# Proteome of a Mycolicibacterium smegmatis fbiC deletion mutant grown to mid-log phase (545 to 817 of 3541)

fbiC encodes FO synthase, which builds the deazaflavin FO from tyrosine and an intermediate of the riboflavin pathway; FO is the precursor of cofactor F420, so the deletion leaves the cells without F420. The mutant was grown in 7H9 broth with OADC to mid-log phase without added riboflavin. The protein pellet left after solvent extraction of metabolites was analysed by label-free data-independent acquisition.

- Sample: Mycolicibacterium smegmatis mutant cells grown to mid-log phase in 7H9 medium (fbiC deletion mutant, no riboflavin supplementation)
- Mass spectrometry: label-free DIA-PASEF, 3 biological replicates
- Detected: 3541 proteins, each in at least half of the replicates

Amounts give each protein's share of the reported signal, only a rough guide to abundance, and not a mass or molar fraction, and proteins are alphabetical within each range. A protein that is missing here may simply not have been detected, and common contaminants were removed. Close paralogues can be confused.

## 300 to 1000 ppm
- argF Ornithine carbamoyltransferase
- aspS Aspartate--tRNA(Asp/Asn) ligase
- bfrB Ferritin BfrB
- bpa Bacterial proteasome activator
- cobA uroporphyrin-III C-methyltransferase
- cspA Probable cold shock protein A
- cysS Cysteine--tRNA ligase
- dapB dihydrodipicolinate reductase, N-terminus domain protein
- eccA1 ESX-1 secretion system protein EccA1
- fmt Methionyl-tRNA formyltransferase
- frr Ribosome-recycling factor
- gabD2 Putative succinate-semialdehyde dehydrogenase [NADP(+)]
- garA Glycogen accumulation regulator GarA
- glgX glycogen debranching enzyme GlgX
- glnD protein-P-II uridylyltransferase
- grpE co-chaperone GrpE
- hemB delta-aminolevulinic acid dehydratase
- hemD uroporphyrinogen-III synthase
- hisD histidinol dehydrogenase
- hisG ATP phosphoribosyltransferase
- ileS isoleucyl-tRNA synthetase
- ltaE L-threonine aldolase, low-specificity
- lysA Diaminopimelate decarboxylase
- manA mannose-6-phosphate isomerase, class I
- MSMEG_0033 protein phosphatase 2C
- MSMEG_0386 NAD dependent epimerase/dehydratase family protein
- MSMEG_0387 Rmt2 protein
- MSMEG_0408 type I modular polyketide synthase
- MSMEG_0438 Periplasmic binding protein
- MSMEG_0464 phosphomethylpyrimidine kinase
- MSMEG_0539 transcriptional regulator, Crp/Fnr family protein
- MSMEG_0599 acyl-CoA synthase
- MSMEG_0633 PAP2 superfamily protein
- MSMEG_0741 Luciferase-like domain-containing protein
- MSMEG_0814 membrane protein
- MSMEG_0834 tuberculin related peptide
- MSMEG_0876 short chain dehydrogenase
- MSMEG_0909 acyl-ACP thioesterase superfamily protein
- MSMEG_0930 serine 3-dehydrogenase
- MSMEG_0940 Transmembrane protein
- MSMEG_1011 short chain dehydrogenase
- MSMEG_1053 Pyrrolo-quinoline quinone repeat domain-containing protein
- MSMEG_1077 Cell entry (Mce) related family protein
- MSMEG_1108 hydrolase, alpha/beta fold family protein
- MSMEG_1133 bifunctional short chain isoprenyl diphosphate synthase
- MSMEG_1238 type III restriction enzyme, res subunit
- MSMEG_1244 Uncharacterized protein
- MSMEG_1353 ABC1 family protein
- MSMEG_1515 two-component sensor histidine kinase
- MSMEG_1516 thioredoxin reductase
- MSMEG_1544 PduO protein
- MSMEG_1567 Alpha/beta hydrolase family protein
- MSMEG_1634 probable forkhead-associated protein
- MSMEG_1804 RNA polymerase sigma-F factor
- MSMEG_1834 phosphomannomutase/phosphoglucomutase
- MSMEG_1885 2Fe-2S iron-sulfur cluster binding domain protein
- MSMEG_1930 DEAD/DEAH box helicase
- MSMEG_1937 molybdopterin biosynthesis protein MoeB
- MSMEG_1952 ATP-dependent DNA helicase
- MSMEG_1981 Deazaflavin-dependent nitroreductase family protein
- MSMEG_2083 inositol monophosphatase
- MSMEG_2117 beta-glucoside-specific EII permease
- MSMEG_2174 superfamily protein I DNA or RNA helicase
- MSMEG_2201 ZbpA protein
- MSMEG_2261 DUF1641 domain-containing protein
- MSMEG_2416 Cell division initiation protein
- MSMEG_2468 L-carnitine dehydratase/bile acid-inducible protein F
- MSMEG_2516 putative oxidoreductase
- MSMEG_2648 Sfp-type phosphopantetheinyl transferase
- MSMEG_2752 sigma factor SigB
- MSMEG_2760 polyphosphate glucokinase
- MSMEG_2766 DUF3710 domain-containing protein
- MSMEG_2788 ATP/GTP-binding integral membrane protein
- MSMEG_2956 NAD dependent epimerase/dehydratase family protein
- MSMEG_2963 bacterial extracellular solute-binding protein, family protein 5
- MSMEG_2974 peptidyl-prolyl cis-trans isomerase, cyclophilin-type
- MSMEG_2978 ABC transporter ATP-binding protein
- MSMEG_3072 riboflavin biosynthesis protein ribAB
- MSMEG_3080 Putative gluconeogenesis factor
- MSMEG_3159 methylmalonyl-CoA mutase large subunit
- MSMEG_3225 ferredoxin-dependent glutamate synthase 1
- MSMEG_3246 response regulator
- MSMEG_3532 serine/threonine dehydratase family protein
- MSMEG_3558 carboxymethylenebutenolidase
- MSMEG_3574 TPR domain protein
- MSMEG_3618 alanine and proline-rich secreted protein apa
- MSMEG_3641 VWFA domain-containing protein
- MSMEG_3655 ABC transporter, permease/ATP-binding protein
- MSMEG_3663 oxidoreductase
- MSMEG_3738 GTP-binding protein EngA
- MSMEG_3754 TPR-repeat-containing protein
- MSMEG_3934 phosphoenolpyruvate synthase
- MSMEG_3942 Adenylate kinase
- MSMEG_3955 Homotrimeric NAD(P)H:flavin mononucleotide oxidoreductase
- MSMEG_4064 zinc-binding alcohol dehydrogenase
- MSMEG_4254 AMP-binding enzyme
- MSMEG_4299 enoyl-CoA hydratase/isomerase
- MSMEG_4382 dehydrogenase/reductase SDR family protein member 10
- MSMEG_4396 isochorismatase hydrolase
- MSMEG_4401 phosphonoacetaldehyde hydrolase
- MSMEG_4463 CalR5 protein
- MSMEG_4464 modulator of DNA gyrase
- MSMEG_4497 PhoH family protein
- MSMEG_4525 putative oxygen-independent coproporphyrinogen III oxidase
- MSMEG_4527 ferredoxin sulfite reductase
- MSMEG_4632 saccharopine dehydrogenase
- MSMEG_4688 Uncharacterized protein
- MSMEG_4698 Thioesterase
- MSMEG_4742 clavaldehyde dehydrogenase
- MSMEG_4755 peptidase M20
- MSMEG_4934 ATP:cob(I)alamin adenosyltransferase
- MSMEG_4989 sensor histidine kinase
- MSMEG_5005 LprC protein
- MSMEG_5017 Lipoprotein
- MSMEG_5048 EcsC protein family protein
- MSMEG_5062 General stress protein 17M-like domain-containing protein
- MSMEG_5065 Mg/Co/Ni transporter MgtE
- MSMEG_5073 Putative O-methyltransferase MSMEG_5073/MSMEI_4947
- MSMEG_5086 very-long-chain acyl-CoA synthetase
- MSMEG_5114 acyl-CoA synthase
- MSMEG_5121 aminotransferase, classes I and II
- MSMEG_5155 nitroreductase
- MSMEG_5191 siderophore binding protein
- MSMEG_5211 aminotransferase class-III
- MSMEG_5375 GntR-family protein transcriptional regulator
- MSMEG_5513 serine/threonine-protein kinase PknE
- MSMEG_5664 binding protein
- MSMEG_5690 Cyclase/dehydrase
- MSMEG_5696 'Cold-shock' DNA-binding domain protein
- MSMEG_5702 molybdenum cofactor synthesis domain protein
- MSMEG_5721 acetyl-CoA acetyltransferase
- MSMEG_5736 cyclase/dehydrase
- MSMEG_5790 Uncharacterized protein MSMEG_5790/MSMEI_5637
- MSMEG_5828 aspartyl aminopeptidase
- MSMEG_5830 29 kda antigen Cfp29
- MSMEG_5839 protease 2
- MSMEG_5884 3-hydroxyisobutyrate dehydrogenase family protein
- MSMEG_5935 ATP-dependent DNA helicase
- MSMEG_6058 cadmium transporting P-type ATPase
- MSMEG_6137 non-ribosomal peptide synthetase
- MSMEG_6182 Transmembrane protein
- MSMEG_6191 translation initiation inhibitor
- MSMEG_6273 integral membrane protein
- MSMEG_6277 cobyric acid synthase
- MSMEG_6511 acyl-CoA dehydrogenase domain protein
- MSMEG_6524 ABC Polyamine/Opine/Phosphonate transporter, periplasmic ligand binding protein
- MSMEG_6595 secreted protein
- MSMEG_6740 1-aminocyclopropane-1-carboxylate deaminase
- MSMEG_6772 homoserine O-acetyltransferase
- msrB methionine-R-sulfoxide reductase
- mtf2 Fatty-acid O-methyltransferase
- murA UDP-N-acetylglucosamine 1-carboxyvinyltransferase
- nadE glutamine-dependent NAD+ synthetase
- panC Pantothenate synthetase
- pdxH Pyridoxine/pyridoxamine 5'-phosphate oxidase
- pheS phenylalanyl-tRNA synthetase, alpha subunit
- pntB NAD(P) transhydrogenase, beta subunit
- prfB Peptide chain release factor 2
- purA Adenylosuccinate synthetase
- purM phosphoribosylformylglycinamidine cyclo-ligase
- purT phosphoribosylglycinamide formyltransferase 2
- recA Protein RecA
- rmlB dTDP-glucose 4,6-dehydratase
- rnj Ribonuclease J
- rocD ornithine--oxo-acid transaminase
- rpmG1 Large ribosomal subunit protein bL33A
- rpsR1 Small ribosomal subunit protein bS18A
- sigH ECF RNA polymerase sigma factor SigH
- sthA soluble pyridine nucleotide transhydrogenase
- sufB FeS assembly protein SufB
- sufD FeS assembly protein SufD
- thrB Homoserine kinase
- topoM Topoisomerase subunit TopoM
- translocase
- trpE Anthranilate synthase component 1
- tyrS tyrosyl-tRNA synthetase
- uvrB excinuclease ABC, B subunit

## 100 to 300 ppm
- argD Acetylornithine aminotransferase
- asnB asparagine synthase (glutamine-hydrolyzing)
- carA carbamoyl-phosphate synthase, small subunit
- cinA CinA-like protein
- cobN cobaltochelatase, CobN subunit
- ddl D-alanine--D-alanine ligase
- dprE1 Decaprenylphosphoryl-beta-D-ribose oxidase
- dxr 1-deoxy-D-xylulose 5-phosphate reductoisomerase
- dxs 1-deoxy-D-xylulose-5-phosphate synthase
- era GTPase Era
- glgE Alpha-1,4-glucan:maltose-1-phosphate maltosyltransferase
- hemC porphobilinogen deaminase
- infA Translation initiation factor IF-1
- lepA GTP-binding protein LepA
- mak Maltokinase
- MSMEG_0220 Monoacylglycerol lipase
- MSMEG_0426 transcriptional regulator, GntR family protein
- MSMEG_0441 Mycothiol-dependent maleylpyruvate isomerase metal-binding domain-containing protein
- MSMEG_0682 Mycothiol-dependent maleylpyruvate isomerase metal-binding domain-containing protein
- MSMEG_0692 Molecular chaperone
- MSMEG_0695 isoniazid inductible protein IniA
- MSMEG_0858 cell division control protein Cdc48
- MSMEG_0923 DUF2993 domain-containing protein
- MSMEG_0970 phosphoglycerate mutase family protein
- MSMEG_0975 CobQ/CobB/MinD/ParA nucleotide binding domain-containing protein
- MSMEG_1029 probable transcriptional regulatory protein
- MSMEG_1260 Uncharacterized protein
- MSMEG_1285 tetratricopeptide repeat family protein
- MSMEG_1366 ABC transporter, ATP-binding protein
- MSMEG_1528 Cutinase
- MSMEG_1671 succinate dehydrogenase hydrophobic membrane anchor protein SdhD
- MSMEG_1746 6-hydroxy-D-nicotine oxidase
- MSMEG_1812 Acetyl-/propionyl-coenzyme A carboxylase AccE5
- MSMEG_1903 caib/baif family protein
- MSMEG_1931 Ferritin-like domain-containing protein
- MSMEG_2017 transcriptional regulator, MerR family protein
- MSMEG_2116 PTS system, glucose-specific IIBC component
- MSMEG_2121 multiphosphoryl transfer protein (MTP)
- MSMEG_2280 pyruvate dehydrogenase
- MSMEG_2371 Low molecular weight protein antigen 6
- MSMEG_2394 putative cystathionine gamma-synthase
- MSMEG_2511 siderophore utilization protein
- MSMEG_2529 glyoxylate reductase
- MSMEG_2593 gnat-family protein acetyltransferase
- MSMEG_2615 Chelatase
- MSMEG_2667 HpcH/HpaI aldolase/citrate lyase family protein, putative
- MSMEG_2786 hydrolase, alpha/beta fold family protein
- MSMEG_2979 ABC transporter ATP-binding protein
- MSMEG_2999 conserved protein
- MSMEG_3042 PyrR bifunctional protein
- MSMEG_3044 dihydroorotase
- MSMEG_3079 Nucleotide-binding protein MSMEG_3079/MSMEI_3001
- MSMEG_3107 O-ureido-D-serine cyclo-ligase
- MSMEG_3149 VWFA domain-containing protein
- MSMEG_3251 branched-chain amino acid ABC transporter ATP-binding protein
- MSMEG_3278 DUF385 domain-containing protein
- MSMEG_3422 D-isomer specific 2-hydroxyacid dehydrogenase, NAD-binding
- MSMEG_3442 cyclohexadienyl dehydratase
- MSMEG_3479 thiol peroxidase
- MSMEG_3505 6-aminohexanoate-cyclic-dimer hydrolase
- MSMEG_3580 antigen 85-C
- MSMEG_3767 acyl-CoA synthase
- MSMEG_3940 universal stress protein family protein
- MSMEG_3948 acyltransferase, ws/dgat/mgat subfamily protein
- MSMEG_4214 glutamine amidotransferase
- MSMEG_4362 universal stress protein family protein
- MSMEG_4479 Uncharacterized protein
- MSMEG_4484 putative conserved transmembrane protein
- MSMEG_4563 puromycin N-acetyltransferase
- MSMEG_4681 DUF1542 domain-containing protein
- MSMEG_4703 glycerol-3-phosphate acyltransferase
- MSMEG_4724 oligoribonuclease
- MSMEG_5053 short chain alcohol dehydrogenase
- MSMEG_5061 Bacterial extracellular solute-binding protein
- MSMEG_5064 malyl-CoA lyase
- MSMEG_5196 fasciclin domain protein
- MSMEG_5197 long-chain specific acyl-CoA dehydrogenase
- MSMEG_5199 putative acyl-CoA dehydrogenase
- MSMEG_5554 antar domain protein
- MSMEG_5634 Toxin
- MSMEG_5717 pyridoxamine 5'-phosphate oxidase family protein
- MSMEG_5726 Uncharacterized protein
- MSMEG_5940 2-keto-4-pentenoate hydratase
- MSMEG_6363 cysteine desulfurase family protein
- MSMEG_6459 ferredoxin-dependent glutamate synthase 1
- MSMEG_6598 6,7-dimethyl-8-ribityllumazine synthase
- MSMEG_6754 MaoC like domain protein
- pgl 6-phosphogluconolactonase
- phoU phosphate transport system regulatory protein PhoU
- pyrH Uridylate kinase
- rluB ribosomal large subunit pseudouridine synthase B
- rmlD dTDP-4-dehydrorhamnose reductase
- rpe ribulose-phosphate 3-epimerase
- soj SpoOJ regulator protein
- thyA Thymidylate synthase
- ung Uracil-DNA glycosylase